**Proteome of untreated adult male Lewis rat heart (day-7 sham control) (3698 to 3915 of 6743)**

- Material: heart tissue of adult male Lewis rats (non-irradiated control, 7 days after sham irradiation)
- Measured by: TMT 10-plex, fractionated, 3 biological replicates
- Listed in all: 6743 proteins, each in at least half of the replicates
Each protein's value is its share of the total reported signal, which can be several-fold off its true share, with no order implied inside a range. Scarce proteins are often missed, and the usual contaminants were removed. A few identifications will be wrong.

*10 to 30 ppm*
- Abhd12 [Q6AYT7]
- Ace [P47820]
- Acot8 [Q8VHK0]
- Acsl5 [Q6IN15]
- Akr1b10 [Q6AY99]
- Alas1 [P13195]
- Alkbh7 [M0R7T2]
- Anapc1 [F1M801]
- Angel2 [F1LT13]
- Apcs [H6X320]
- Armcx3 [Q5XID7]
- Armh3 [D3ZZE3]
- Arpp19 [Q712U5]
- Ash2l [D3ZTV7]
- Atp11b [A0A0G2K3P7]
- Atp2c1 [Q5PQW5]
- Avil [Q9WU06]
- Bcar1 [F1LVA8]
- Bola1 [Q06C60]
- C1qa [P31720]
- C1s [G3V7L3]
- Ccdc167 [D3ZGM5]
- Ccdc9 [M0RA86]
- Ccs [A0A0G2JSZ9]
- Cdc40 [B2RYC1]
- Celf2 [Q792H5]
- Clec10a [P49301]
- Clr11 [B8PS70]
- Coa8 [Q32Q90]
- Col5a3 [Q9JI04]
- Coq10b [A0A0G2JSW8]
- Cox4i2 [Q91Y94]
- Crkl [Q5U2U2]
- Crnkl1 [P63155]
- Crocc [D4AD05]
- Csnk1g3 [A0A0A0MXY3]
- Csnk2a2 [B4F7A9]
- Ctnnbl1 [Q4V8K2]
- Cyp51a1 [Q64654]
- Daglb [A0A0U1RRW6]
- Dcaf7 [B2RZ68]
- Degs1 [Q5XIF5]
- Dhrsx [B2RZ76]
- Dis3 [F7EPZ4]
- Dnajc9 [A8QIC3]
- Dnmt1 [Q9Z330]
- Dpy19l1 [D4AD75]
- Ebna1bp2 [Q5M920]
- Edc3 [F1M7Z1]
- Efhd1 [D4A9T5]
- Eif1 [B0K008]
- Elac2 [G3V6F5]
- Elp2 [Q496Z0]
- Endod1 [D3ZIP8]
- Eno2 [P07323]
- Entpd5 [Q6P6S9]
- Erbin [M0R9T2]
- Ext2 [B2RYE4]
- Fads3 [R4HD46]
- Faim [Q8R5H8]
- Fam234b [D3ZWJ9]
- Fam98b [D4AE02]
- Far1 [A0A096MJW2]
- Fat1 [Q9WU10]
- Fbxo22 [Q32Q88]
- Fermt3 [B2GVB9]
- Fibp [Q6P775]
- Fnta [Q5RKJ4]
- Gab1 [C6JUQ2]
- Galk1 [Q5RKH2]
- Gamt [P10868]
- Gar1 [A0A1W2Q680]
- Gatad2b [Q4V8E1]
- Gclc [P19468]
- Gfpt1 [P82808]
- Gga2 [G3V8F7]
- Glipr2 [F1M5V2]
- Glrx2 [Q6AXW1]
- Gnb2 [Q45QL6]
- Golm1 [D4AEL2]
- Gpaa1 [Q6AYM8]
- Gpx8 [D3ZPW7]
- Grk2 [P26817]
- Gtpbp3 [Q5PQQ1]
- Gusb [P06760]
- Hmgcs2 [P22791]
- Hsd17b11 [Q6AYS8]
- Hspa13 [O35162]
- Igfbp5 [A0A0G2JVW1]
- Il1rap [F1M9B9]
- Inpp5j [Q9JMC1]
- Jagn1 [Q4KM64]
- Kcmf1 [A0A0G2JX46]
- L1cam [Q05695]
- Lamtor3 [Q5U204]
- Lgalsl [B4F7A3]
- Lmf2 [A1L1J9]
- Lmod1 [A0A0G2K0D3]
- LOC100294508 [F1M4J1]
- LOC100910506 [A0A0G2K2L8]
- LOC103689968 [A0A0G2K4L3]
- LOC299567 [Q5I0H8]
- Lrch3 [D4A8M4]
- Lsm12 [D4A8G0]
- Lsp1 [Q4QQV6]
- Lxn [Q64361]
- Lztfl1 [Q562C6]
- Uncharacterized protein (M0RA79)
- Magohb [F1M0X6]
- Mblac2 [D4A249]
- Mgrn1 [D3ZEH9]
- Mief1 [Q5XIS8]
- Minpp1 [G3V7H2]
- Mphosph6 [B2RYS3]
- Mrpl35 [D3ZE10]
- Mrpl51 [D3ZPE6]
- Mrpl52 [B2RYV8]
- Msrb2 [Q4FZX5]
- Mtfmt [Q5I0C5]
- Mtmr3 [A0A0G2K8C7]
- Mtr [G3V8A4]
- Mtrf1 [M0RDC8]
- Myo5a [A0A0G2K4Y7]
- Myot [D3ZTC5]
- Ngly1 [Q5XI55]
- Nrbp2 [A0A0G2JT23]
- Nsun2 [D4A3S8]
- Nt5dc2 [Q6Q0N3]
- Nucks1 [A0A0G2K7X3]
- Osbpl11 [B5DF74]
- Osbpl9 [F1LRE5]
- Osgep [Q9WVS2]
- Paf1 [Q4V886]
- Pbdc1 [G3V6C3]
- Pdcl [Q63737]
- Pdgfrb [Q05030]
- Pdxp [Q8VD52]
- Pex11b [Q4KM24]
- Pex3 [Q9JJK4]
- Pfdn1 [D3ZX38]
- Phactr2 [P62025]
- Phf2 [A0A0G2KAI2]
- Plekha5 [E9PTG5]
- Plekho2 [D3Z9K4]
- Pnpla6 [D3ZRF6]
- Pnpla7 [G3V745]
- Ppm1l [M0R5V1]
- Ppp2r5b [Q80W83]
- Prom1 [Q91XN5]
- Pros1 [M0R5R0]
- Prxl2a [Q6AXX6]
- Psmf1 [Q5XIU5]
- Ptar1 [D3ZWG9]
- Ptma [P06302]
- Rab22a [B0BN19]
- Rab34 [R9PXX3]
- Rad21 [Q4KLH7]
- Ranbp10 [D3Z7Z5]
- Rbck1 [Q6P7C9]
- Rbms2 [Q4QR81]
- Rbpms [A0A8I6G705]
- Reps1 [A0A0G2JZY3]
- Rgs6 [A0A0G2JUG4]
- Rnf14 [Q3ZAU6]
- Rnf214 [D4A3V4]
- Rpa1 [A0A0G2KAT3]
- Rpia [D4A7L6]
- RyR [D7UNU1]
- Sbk2 [B1WBU5]
- Scaf8 [F1LPT8]
- Scamp2 [Q5U2U4]
- Sec31b [D4ADQ9]
- Selenoo [A0A0G2K1N9]
- Selenop [P25236]
- Serpina10 [Q62975]
- Sf1 [F1LSC3]
- Sfxn4 [D3ZZX9]
- Sh3bgrl [B5DFD8]
- Shb [D3ZN31]
- Slc25a26 [D4A6Y6]
- Slc28a2 [F1LXN6]
- Smim8 [G3V8Z7]
- Snap91 [A0A0G2K0B6]
- Snrpd3 [M0R907]
- Spata5 [D4A6T1]
- Spryd7 [Q5M7T2]
- Stambp [Q8R424]
- Stk38 [G3V9Q4]
- Stx5 [Q08851]
- Stx6 [Q63635]
- Sympk [A0A0G2K1E5]
- Tab1 [A0A0U1RRU5]
- Thbs4 [F1LMS5]
- Thoc5 [Q68FX7]
- Timm10b [Q9R1B1]
- Tmco1 [Q5I0H4]
- Tmem120a [Q5HZE2]
- Tmem129 [B1WBR6]
- Tmem160 [D3ZZU4]
- Tmem165 [Q4V899]
- Tmem41b [Q5FVN2]
- Trafd1 [Q99MM4]
- Trim47 [D3ZA22]
- Trip4 [A0A0G2K0P5]
- Tsc1 [Q9Z136]
- Twnk [D3ZA68]
- U2af1 [Q3KR55]
- Uba5 [Q5M7A4]
- Ube2h [M0R4P9]
- Use1 [F1LQ22]
- Wdr37 [D3ZQ02]
- Wdr59 [D3ZGZ9]
- Xpo5 [D3ZQE8]
- Yif1a [B0BMV4]
- Yipf3 [Q6TUD4]
- Zpr1 [D3ZWN1]
- Zranb2 [O35986]
- Zswim8 [A0A0G2K9R0]